## Aged versus younger adult human prefrontal cortex grey matter proteome in men without neurological disease

Grey matter of Brodmann area 9 was digested on post-mortem tissue sections from men with no neurological disease. Donors over 60 were compared with donors under 60, a split chosen around the typical onset age of sporadic Parkinson's disease. Proteins were quantified by label-free LC-MS/MS.

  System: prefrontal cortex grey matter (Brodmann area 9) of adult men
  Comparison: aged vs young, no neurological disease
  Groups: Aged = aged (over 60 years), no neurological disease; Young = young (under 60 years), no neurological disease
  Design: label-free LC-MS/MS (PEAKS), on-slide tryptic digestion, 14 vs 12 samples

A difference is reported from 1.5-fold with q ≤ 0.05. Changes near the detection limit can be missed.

Of 1335 proteins compared, 5 were higher and 7 lower in “Aged” than in “Young”.

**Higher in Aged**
Heat shock protein beta-1 (HSPB1): 2.8-fold, 14/14 agree; Thiol S-methyltransferase TMT1A (TMT1A): 2.2-fold, 14/14 agree; Aquaporin-4 (AQP4): 2.2-fold, 14/14 agree; Gap junction alpha-1 protein (GJA1): 1.8-fold, 14/14 agree; Gamma-adducin (ADD3): 1.7-fold, 14/14 agree.

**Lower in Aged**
Lactoylglutathione lyase (GLO1): 12-fold, 7/7 agree; GTP-binding nuclear protein Ran (RAN): 8-fold, 14/14 agree; Hydroxyacylglutathione hydrolase, mitochondrial (HAGH): 3.2-fold, 12/14 agree; Heterogeneous nuclear ribonucleoprotein A/B (HNRNPAB): 2.2-fold, 13/14 agree; Peptidyl-prolyl cis-trans isomerase B (PPIB): 1.9-fold, 14/14 agree; EF-hand domain-containing protein D2 (EFHD2): 1.8-fold, 14/14 agree; Synaptotagmin-1 (SYT1): 1.7-fold, 14/14 agree.

Astrocyte proteins rise with age, including aquaporin-4, connexin-43 (GJA1) and the small heat-shock protein HSPB1, consistent with age-related astroglial activation. Two glyoxalase-system enzymes that detoxify methylglyoxal, GLO1 and HAGH, fall sharply, as does the nuclear transport GTPase RAN. The donors are post-mortem cases that may also differ in post-mortem interval and cause of death.